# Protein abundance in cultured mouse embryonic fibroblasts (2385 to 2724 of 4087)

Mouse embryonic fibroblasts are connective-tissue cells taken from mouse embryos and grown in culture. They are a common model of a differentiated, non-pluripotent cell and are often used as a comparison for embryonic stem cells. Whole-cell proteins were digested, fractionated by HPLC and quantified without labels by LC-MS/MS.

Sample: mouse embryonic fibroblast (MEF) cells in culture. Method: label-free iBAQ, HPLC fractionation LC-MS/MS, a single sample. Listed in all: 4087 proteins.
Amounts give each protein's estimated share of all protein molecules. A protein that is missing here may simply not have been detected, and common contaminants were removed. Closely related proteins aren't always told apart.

| gene name | protein | share (ppm) |
| --- | --- | --- |
| Pacsin3 | Protein kinase C and casein kinase II substrate protein 3 | 20 |
| Ogt | UDP-N-acetylglucosamine--peptide N-acetylglucosaminyltransferase 110 kDa subunit | 20 |
| Gsta4 | Glutathione S-transferase A4 | 20 |
| Mterf3 | Transcription termination factor 3, mitochondrial | 20 |
| Rdh14 | Retinol dehydrogenase 14 | 20 |
| Strn | Striatin | 20 |
| Scfd2 | Sec1 family domain-containing protein 2 | 20 |
| Mcam | Cell surface glycoprotein MUC18 | 20 |
| Pdcd11 | Protein RRP5 homolog | 20 |
| Cavin3 | Caveolae-associated protein 3 | 20 |
| Ciao1 | Probable cytosolic iron-sulfur protein assembly protein CIAO1 | 20 |
| Gnb4 | Guanine nucleotide-binding protein subunit beta-4 | 20 |
| Maob | Amine oxidase [flavin-containing] B | 20 |
| Nckap1 | Nck-associated protein 1 | 20 |
| Coq7 | NADPH-dependent 3-demethoxyubiquinone 3-hydroxylase, mitochondrial | 20 |
| Utp3 | Something about silencing protein 10 | 20 |
| Ncs1 | Neuronal calcium sensor 1 | 20 |
| Rbm17 | Splicing factor 45 | 20 |
| Bnip3 | BCL2/adenovirus E1B 19 kDa protein-interacting protein 3 | 20 |
| Ephb2 | Ephrin type-B receptor 2 | 20 |
| Abhd11 | sn-1-specific diacylglycerol lipase ABHD11 | 20 |
| Dnajc1 | DnaJ homolog subfamily C member 1 | 20 |
| Ythdf1 | YTH domain-containing family protein 1 | 19 |
| Mrpl20 | Large ribosomal subunit protein bL20m | 19 |
| Cebpz | CCAAT/enhancer-binding protein zeta | 19 |
| Tmx2 | Thioredoxin-related transmembrane protein 2 | 19 |
| Sco1 | Protein SCO1 homolog, mitochondrial | 19 |
| Cspg4 | Chondroitin sulfate proteoglycan 4 | 19 |
| Col8a1 | Collagen alpha-1(VIII) chain | 19 |
| Nup50 | Nuclear pore complex protein Nup50 | 19 |
| Ptgs1 | Prostaglandin G/H synthase 1 | 19 |
| Psme2 | Proteasome activator complex subunit 2 | 19 |
| Stx18 | Syntaxin-18 | 19 |
| Alg1 | Chitobiosyldiphosphodolichol beta-mannosyltransferase | 19 |
| Carm1 | Histone-arginine methyltransferase CARM1 | 19 |
| Pygb | Glycogen phosphorylase, brain form | 19 |
| Eny2 | Transcription and mRNA export factor ENY2 | 19 |
| Exosc6 | Exosome complex component MTR3 | 19 |
| Rragc | Ras-related GTP-binding protein C | 19 |
| Polr2h | DNA-directed RNA polymerases I, II, and III subunit RPABC3 | 19 |
| Dag1 | Dystroglycan 1 | 19 |
| Imp3 | U3 small nucleolar ribonucleoprotein protein IMP3 | 19 |
| Nol9 | Polynucleotide 5'-hydroxyl-kinase NOL9 | 19 |
| Rab3gap1 | Rab3 GTPase-activating protein catalytic subunit | 19 |
| Cxcl5 | C-X-C motif chemokine 5 | 19 |
| Spr | Sepiapterin reductase | 19 |
| Ddx41 | Probable ATP-dependent RNA helicase DDX41 | 19 |
| Exoc4 | Exocyst complex component 4 | 19 |
| Hist1h2ap | Histone H2A type 1-P | 19 |
| Tmem87a | Transmembrane protein 87A | 19 |
| Micall2 | MICAL-like protein 2 | 19 |
| Foxred1 | FAD-dependent oxidoreductase domain-containing protein 1 | 19 |
| Smc4 | Structural maintenance of chromosomes protein 4 | 19 |
| Clip2 | CAP-Gly domain-containing linker protein 2 | 18 |
| Ap3m1 | AP-3 complex subunit mu-1 | 18 |
| Slc66a3 | Solute carrier family 66 member 3 | 18 |
| Adam10 | Disintegrin and metalloproteinase domain-containing protein 10 | 18 |
| Son | Protein SON | 18 |
| Micu1 | Calcium uptake protein 1, mitochondrial | 18 |
| Trip12 | E3 ubiquitin-protein ligase TRIP12 | 18 |
| Golga7 | Golgin subfamily A member 7 | 18 |
| Nt5dc3 | 5'-nucleotidase domain-containing protein 3 | 18 |
| Eml1 | Echinoderm microtubule-associated protein-like 1 | 18 |
| Ubac2 | Ubiquitin-associated domain-containing protein 2 | 18 |
| Rnf2 | E3 ubiquitin-protein ligase RING2 | 18 |
| Gas1 | Growth arrest-specific protein 1 | 18 |
| Rbm22 | Pre-mRNA-splicing factor RBM22 | 18 |
| Polr2b | DNA-directed RNA polymerase II subunit RPB2 | 18 |
| Usp10 | Ubiquitin carboxyl-terminal hydrolase 10 | 18 |
| Sil1 | Nucleotide exchange factor SIL1 | 18 |
| Atp6ap2 | Renin receptor | 18 |
| Ecm1 | Extracellular matrix protein 1 | 18 |
| Hmgcs1 | Hydroxymethylglutaryl-CoA synthase, cytoplasmic | 18 |
| Csnk1d | Casein kinase I isoform delta | 18 |
| Tap2 | Antigen peptide transporter 2 | 18 |
| S100a13 | Protein S100-A13 | 18 |
| Dnajc19 | Mitochondrial import inner membrane translocase subunit TIM14 | 18 |
| Mrps15 | Small ribosomal subunit protein uS15m | 18 |
| Coq8b | Atypical kinase COQ8B, mitochondrial | 18 |
| Shc1 | SHC-transforming protein 1 | 18 |
| Aip | AH receptor-interacting protein | 18 |
| Lrrc8c | Volume-regulated anion channel subunit LRRC8C | 18 |
| Slc38a10 | Solute carrier family 38 member 10 | 18 |
| Cab39 | Calcium-binding protein 39 | 18 |
| Eef1a2 | Elongation factor 1-alpha 2 | 18 |
| Kdm1a | Lysine-specific histone demethylase 1A | 18 |
| Vps36 | Vacuolar protein-sorting-associated protein 36 | 18 |
| Ppp4r4 | Serine/threonine-protein phosphatase 4 regulatory subunit 4 | 18 |
| Rmdn3 | Regulator of microtubule dynamics protein 3 | 18 |
| Prpsap1 | Phosphoribosyl pyrophosphate synthase-associated protein 1 | 18 |
| Nherf2 | Na(+)/H(+) exchange regulatory cofactor NHE-RF2 | 18 |
| Nup85 | Nuclear pore complex protein Nup85 | 18 |
| Stim1 | Stromal interaction molecule 1 | 18 |
| Rrm1 | Ribonucleoside-diphosphate reductase large subunit | 18 |
| Bcap29 | B-cell receptor-associated protein 29 | 18 |
| Dnm1 | Dynamin-1 | 18 |
| Exosc8 | Exosome complex component RRP43 | 18 |
| Bop1 | Ribosome biogenesis protein BOP1 | 18 |
| Exosc5 | Exosome complex component RRP46 | 17 |
| Txndc15 | Thioredoxin domain-containing protein 15 | 17 |
| Mocs1 | Molybdenum cofactor biosynthesis protein 1 | 17 |
| Ap1s1 | AP-1 complex subunit sigma-1A | 17 |
| Dhx30 | ATP-dependent RNA helicase DHX30 | 17 |
| Cdkn2b | Cyclin-dependent kinase 4 inhibitor B | 17 |
| Septin6 | Septin-6 | 17 |
| Rraga | Ras-related GTP-binding protein A | 17 |
| B4galt1 | Beta-1,4-galactosyltransferase 1 | 17 |
| Lypla2 | Acyl-protein thioesterase 2 | 17 |
| Prkaa1 | 5'-AMP-activated protein kinase catalytic subunit alpha-1 | 17 |
| Ppp3r1 | Calcineurin subunit B type 1 | 17 |
| Gfer | FAD-linked sulfhydryl oxidase ALR | 17 |
| Erbin | Erbin | 17 |
| Ccdc127 | Coiled-coil domain-containing protein 127 | 17 |
| Xpnpep1 | Xaa-Pro aminopeptidase 1 | 17 |
| Pip4k2c | Phosphatidylinositol 5-phosphate 4-kinase type-2 gamma | 17 |
| B3glct | Beta-1,3-glucosyltransferase | 17 |
| Spp1 | Osteopontin | 17 |
| Ccdc134 | Coiled-coil domain-containing protein 134 | 17 |
| Mcm5 | DNA replication licensing factor MCM5 | 17 |
| Ccdc167 | Coiled-coil domain-containing protein 167 | 17 |
| Niban1 | Protein Niban 1 | 17 |
| Arhgef1 | Rho guanine nucleotide exchange factor 1 | 17 |
| Qtrt2 | Queuine tRNA-ribosyltransferase accessory subunit 2 | 17 |
| Smpdl3b | Acid sphingomyelinase-like phosphodiesterase 3b | 17 |
| Gosr1 | Golgi SNAP receptor complex member 1 | 17 |
| Snx6 | Sorting nexin-6 | 17 |
| Slc1a4 | Neutral amino acid transporter A | 17 |
| Cercam | Inactive glycosyltransferase 25 family member 3 | 17 |
| Clptm1l | Lipid scramblase CLPTM1L | 17 |
| Bag6 | Large proline-rich protein BAG6 | 17 |
| Mvb12a | Multivesicular body subunit 12A | 17 |
| Slc16a3 | Monocarboxylate transporter 4 | 17 |
| Cnot10 | CCR4-NOT transcription complex subunit 10 | 17 |
| Dgat1 | Diacylglycerol O-acyltransferase 1 | 17 |
| Usp39 | Ubiquitin carboxyl-terminal hydrolase 39 | 17 |
| Twnk | Twinkle mtDNA helicase | 17 |
| Ap1g1 | AP-1 complex subunit gamma-1 | 17 |
| Sart1 | U4/U6.U5 tri-snRNP-associated protein 1 | 17 |
| Dnajc9 | DnaJ homolog subfamily C member 9 | 17 |
| Fahd2a | Oxaloacetate tautomerase Fahd2a, mitochondrial | 17 |
| Mfap1b | Microfibrillar-associated protein 1B | 17 |
| Fut11 | GDP-fucose protein O-fucosyltransferase 4 | 17 |
| Ncapd2 | Condensin complex subunit 1 | 17 |
| Rnd3 | Rho-related GTP-binding protein RhoE | 17 |
| Aatf | Protein AATF | 17 |
| Ddx56 | Probable ATP-dependent RNA helicase DDX56 | 17 |
| Ugt1a6 | UDP-glucuronosyltransferase 1A6 | 17 |
| Ubtd2 | Ubiquitin domain-containing protein 2 | 17 |
| Rfc4 | Replication factor C subunit 4 | 17 |
| Cdk5rap3 | CDK5 regulatory subunit-associated protein 3 | 16 |
| Exosc7 | Exosome complex exonuclease RRP42 | 16 |
| Commd5 | COMM domain-containing protein 5 | 16 |
| Taco1 | Translational activator of cytochrome c oxidase 1 | 16 |
| Abcb1b | ATP-dependent translocase ABCB1 | 16 |
| Copg2 | Coatomer subunit gamma-2 | 16 |
| Max | Protein max | 16 |
| Tom1l2 | TOM1-like protein 2 | 16 |
| Sgcb | Beta-sarcoglycan | 16 |
| Apmap | Adipocyte plasma membrane-associated protein | 16 |
| Vps37c | Vacuolar protein sorting-associated protein 37C | 16 |
| Cpsf7 | Cleavage and polyadenylation specificity factor subunit 7 | 16 |
| Cdh2 | Cadherin-2 | 16 |
| Pum1 | Pumilio homolog 1 | 16 |
| Cobll1 | Cordon-bleu protein-like 1 | 16 |
| Hebp1 | Heme-binding protein 1 | 16 |
| Man1b1 | Endoplasmic reticulum mannosyl-oligosaccharide 1,2-alpha-mannosidase | 16 |
| Dmac2 | Distal membrane-arm assembly complex protein 2 | 16 |
| Impa1 | Inositol monophosphatase 1 | 16 |
| Eif4a2 | Eukaryotic initiation factor 4A-II | 16 |
| Vkorc1l1 | Vitamin K epoxide reductase complex subunit 1-like protein 1 | 16 |
| Ppig | Peptidyl-prolyl cis-trans isomerase G | 16 |
| Nsfl1c | NSFL1 cofactor p47 | 16 |
| Ugcg | Ceramide glucosyltransferase | 16 |
| Srrm1 | Serine/arginine repetitive matrix protein 1 | 16 |
| Fkbp15 | FK506-binding protein 15 | 16 |
| Trnt1 | CCA tRNA nucleotidyltransferase 1, mitochondrial | 16 |
| Crk | Adapter molecule crk | 16 |
| Vps26c | Vacuolar protein sorting-associated protein 26C | 16 |
| Agpat1 | 1-acyl-sn-glycerol-3-phosphate acyltransferase alpha | 16 |
| Sorbs3 | Vinexin | 16 |
| Uap1l1 | UDP-N-acetylhexosamine pyrophosphorylase-like protein 1 | 16 |
| Mcm7 | DNA replication licensing factor MCM7 | 16 |
| Tefm | Transcription elongation factor, mitochondrial | 16 |
| Ly75 | Lymphocyte antigen 75 | 16 |
| Ptx3 | Pentraxin-related protein PTX3 | 15 |
| Fdps | Farnesyl pyrophosphate synthase | 15 |
| Mfn1 | Mitofusin-1 | 15 |
| Cacna2d1 | Voltage-dependent calcium channel subunit alpha-2/delta-1 | 15 |
| Irf2bp2 | Interferon regulatory factor 2-binding protein 2 | 15 |
| Arl2 | ADP-ribosylation factor-like protein 2 | 15 |
| Dcp1a | mRNA-decapping enzyme 1A | 15 |
| Cox15 | Heme A synthase COX15 | 15 |
| Oasl2 | 2'-5'-oligoadenylate synthase-like protein 2 | 15 |
| Efemp2 | EGF-containing fibulin-like extracellular matrix protein 2 | 15 |
| Bloc1s2 | Biogenesis of lysosome-related organelles complex 1 subunit 2 | 15 |
| Dhrs7 | Dehydrogenase/reductase SDR family member 7 | 15 |
| Smap1 | Stromal membrane-associated protein 1 | 15 |
| Nol6 | Nucleolar protein 6 | 15 |
| Spats2 | Spermatogenesis-associated serine-rich protein 2 | 15 |
| Chst14 | Carbohydrate sulfotransferase 14 | 15 |
| Lactb2 | Endoribonuclease LACTB2 | 15 |
| Erap1 | Endoplasmic reticulum aminopeptidase 1 | 15 |
| Polr1c | DNA-directed RNA polymerases I and III subunit RPAC1 | 15 |
| Cemip | Cell migration-inducing and hyaluronan-binding protein | 15 |
| Mxra8 | Matrix remodeling-associated protein 8 | 15 |
| Eif2d | Eukaryotic translation initiation factor 2D | 15 |
| Xrn2 | 5'-3' exoribonuclease 2 | 15 |
| Mtnd5 | NADH-ubiquinone oxidoreductase chain 5 | 15 |
| Plekhf1 | Pleckstrin homology domain-containing family F member 1 | 15 |
| Pign | GPI ethanolamine phosphate transferase 1 | 15 |
| Slc20a2 | Sodium-dependent phosphate transporter 2 | 15 |
| Tmem176a | Transmembrane protein 176A | 15 |
| Usp5 | Ubiquitin carboxyl-terminal hydrolase 5 | 15 |
| Ubfd1 | Ubiquitin domain-containing protein UBFD1 | 15 |
| Tmem115 | Transmembrane protein 115 | 15 |
| Pex3 | Peroxisomal biogenesis factor 3 | 15 |
| Uchl5 | Ubiquitin carboxyl-terminal hydrolase isozyme L5 | 15 |
| Tsnax | Translin-associated protein X | 15 |
| Baz1b | Tyrosine-protein kinase BAZ1B | 15 |
| Coq5 | 2-methoxy-6-polyprenyl-1,4-benzoquinol methylase, mitochondrial | 15 |
| Sec24a | Protein transport protein Sec24A | 15 |
| Mrpl49 | Large ribosomal subunit protein mL49 | 15 |
| Fyco1 | FYVE and coiled-coil domain-containing protein 1 | 15 |
| Fzd7 | Frizzled-7 | 15 |
| Kiaa2013 | Uncharacterized protein KIAA2013 | 15 |
| Pak1ip1 | p21-activated protein kinase-interacting protein 1 | 15 |
| Alcam | CD166 antigen | 15 |
| Utp15 | U3 small nucleolar RNA-associated protein 15 homolog | 15 |
| Psrc1 | Proline/serine-rich coiled-coil protein 1 | 15 |
| Oas1a | 2'-5'-oligoadenylate synthase 1A | 14 |
| Med23 | Mediator of RNA polymerase II transcription subunit 23 | 14 |
| Las1l | Ribosomal biogenesis protein LAS1L | 14 |
| Sdc4 | Syndecan-4 | 14 |
| Coq3 | Ubiquinone biosynthesis O-methyltransferase, mitochondrial | 14 |
| Anln | Anillin | 14 |
| Mrps5 | Small ribosomal subunit protein uS5m | 14 |
| Lrrc8d | Volume-regulated anion channel subunit LRRC8D | 14 |
| Ubxn1 | UBX domain-containing protein 1 | 14 |
| Plxna1 | Plexin-A1 | 14 |
| Llgl1 | Lethal(2) giant larvae protein homolog 1 | 14 |
| Wipi2 | WD repeat domain phosphoinositide-interacting protein 2 | 14 |
| Mrpl48 | Large ribosomal subunit protein mL48 | 14 |
| Cnep1r1 | Nuclear envelope phosphatase-regulatory subunit 1 | 14 |
| Nid1 | Nidogen-1 | 14 |
| Chchd7 | Coiled-coil-helix-coiled-coil-helix domain-containing protein 7 | 14 |
| Snx5 | Sorting nexin-5 | 14 |
| Tbl1x | F-box-like/WD repeat-containing protein TBL1X | 14 |
| Yars2 | Tyrosine--tRNA ligase, mitochondrial | 14 |
| Iah1 | Isoamyl acetate-hydrolyzing esterase 1 homolog | 14 |
| Wars1 | Tryptophan--tRNA ligase, cytoplasmic | 14 |
| Dab2 | Disabled homolog 2 | 14 |
| Cnot11 | CCR4-NOT transcription complex subunit 11 | 14 |
| Usp9x | Ubiquitin carboxyl-terminal hydrolase 9X | 14 |
| Serpine1 | Plasminogen activator inhibitor 1 | 14 |
| Slc12a2 | Solute carrier family 12 member 2 | 14 |
| Lancl1 | Glutathione S-transferase LANCL1 | 14 |
| Itpr3 | Inositol 1,4,5-trisphosphate-gated calcium channel ITPR3 | 14 |
| Tmem70 | Transmembrane protein 70, mitochondrial | 14 |
| Pcbp4 | Poly(rC)-binding protein 4 | 14 |
| Dnajb6 | DnaJ homolog subfamily B member 6 | 14 |
| Eps15l1 | Epidermal growth factor receptor substrate 15-like 1 | 14 |
| Xxylt1 | Xyloside xylosyltransferase 1 | 14 |
| Ostf1 | Osteoclast-stimulating factor 1 | 14 |
| Cdc26 | Anaphase-promoting complex subunit CDC26 | 14 |
| Rab3gap2 | Rab3 GTPase-activating protein non-catalytic subunit | 14 |
| Ncbp1 | Nuclear cap-binding protein subunit 1 | 14 |
| Fxr2 | RNA-binding protein FXR2 | 14 |
| Golga3 | Golgin subfamily A member 3 | 14 |
| Bnip3l | BCL2/adenovirus E1B 19 kDa protein-interacting protein 3-like | 14 |
| Luzp1 | Leucine zipper protein 1 | 14 |
| Polr2d | DNA-directed RNA polymerase II subunit RPB4 | 14 |
| Dapk3 | Death-associated protein kinase 3 | 14 |
| Wasl | Actin nucleation-promoting factor WASL | 14 |
| Ddx47 | Probable ATP-dependent RNA helicase DDX47 | 14 |
| Selenoi | Ethanolaminephosphotransferase 1 | 14 |
| Actr10 | Actin-related protein 10 | 14 |
| Htatip2 | Protein HTATIP2 | 14 |
| Gpr180 | Integral membrane protein GPR180 | 14 |
| Tead1 | Transcriptional enhancer factor TEF-1 | 14 |
| Hacd2 | Very-long-chain (3R)-3-hydroxyacyl-CoA dehydratase 2 | 14 |
| Exosc1 | Exosome complex component CSL4 | 14 |
| Wbp11 | WW domain-binding protein 11 | 14 |
| Afg3l1 | Mitochondrial inner membrane m-AAA protease component AFG3L1 | 13 |
| Tstd3 | Thiosulfate sulfurtransferase/rhodanese-like domain-containing protein 3 | 13 |
| Mtrex | Exosome RNA helicase MTR4 | 13 |
| Edem3 | ER degradation-enhancing alpha-mannosidase-like protein 3 | 13 |
| Yap1 | Transcriptional coactivator YAP1 | 13 |
| Smpd4 | Sphingomyelin phosphodiesterase 4 | 13 |
| Cr1l | Complement component receptor 1-like protein | 13 |
| Nub1 | NEDD8 ultimate buster 1 | 13 |
| Ntpcr | Cancer-related nucleoside-triphosphatase homolog | 13 |
| Snx27 | Sorting nexin-27 | 13 |
| Golm2 | Protein GOLM2 | 13 |
| Rpa1 | Replication protein A 70 kDa DNA-binding subunit | 13 |
| Ifi211 | Interferon-activable protein 211 | 13 |
| Txnl4a | Thioredoxin-like protein 4A | 13 |
| Mrps33 | Small ribosomal subunit protein mS33 | 13 |
| Rab11fip5 | Rab11 family-interacting protein 5 | 13 |
| Fam210a | Protein FAM210A | 13 |
| Pwp1 | Periodic tryptophan protein 1 homolog | 13 |
| Erc1 | ELKS/Rab6-interacting/CAST family member 1 | 13 |
| Thoc1 | THO complex subunit 1 | 13 |
| Txnrd2 | Thioredoxin reductase 2, mitochondrial | 13 |
| Fdx2 | Ferredoxin-2, mitochondrial | 13 |
| Exosc2 | Exosome complex component RRP4 | 13 |
| Steap2 | Metalloreductase STEAP2 | 13 |
| Gatad2b | Transcriptional repressor p66-beta | 13 |
| Pdcl3 | Phosducin-like protein 3 | 13 |
| Bid | BH3-interacting domain death agonist | 13 |
| Slc7a5 | Large neutral amino acids transporter small subunit 1 | 13 |
| Ythdf3 | YTH domain-containing family protein 3 | 13 |
| Antxr1 | Anthrax toxin receptor 1 | 13 |
| Guf1 | Translation factor Guf1, mitochondrial | 13 |
| Galnt10 | Polypeptide N-acetylgalactosaminyltransferase 10 | 13 |
| Nat10 | RNA cytidine acetyltransferase | 13 |
| Prxl2a | Peroxiredoxin-like 2A | 13 |
| Maged1 | Melanoma-associated antigen D1 | 13 |
| Nfix | Nuclear factor 1 X-type | 13 |
| Atp12a | Potassium-transporting ATPase alpha chain 2 | 13 |
| Gk | Glycerol kinase | 13 |
| Casp3 | Caspase-3 | 13 |
| Fyttd1 | UAP56-interacting factor | 13 |
| Tuba4a | Tubulin alpha-4A chain | 13 |
| Sltm | SAFB-like transcription modulator | 13 |
| Rab32 | Ras-related protein Rab-32 | 13 |
| Mcfd2 | Multiple coagulation factor deficiency protein 2 homolog | 13 |
| Rftn1 | Raftlin | 13 |
| Chchd5 | Coiled-coil-helix-coiled-coil-helix domain-containing protein 5 | 13 |
| Riox2 | Ribosomal oxygenase 2 | 13 |
| Col4a2 | Collagen alpha-2(IV) chain | 13 |
| Mid1 | E3 ubiquitin-protein ligase Midline-1 | 13 |
| Rdh13 | Retinol dehydrogenase 13 | 13 |
| Supt5h | Transcription elongation factor SPT5 | 13 |
| Mospd2 | Motile sperm domain-containing protein 2 | 13 |
| Pdgfra | Platelet-derived growth factor receptor alpha | 13 |
| Tmem165 | Putative divalent cation/proton antiporter TMEM165 | 13 |
| Kiaa1671 | Uncharacterized protein KIAA1671 | 13 |
| Trmt10c | tRNA methyltransferase 10 homolog C | 13 |
| Mcl1 | Induced myeloid leukemia cell differentiation protein Mcl-1 homolog | 13 |
| Imp4 | U3 small nucleolar ribonucleoprotein protein IMP4 | 13 |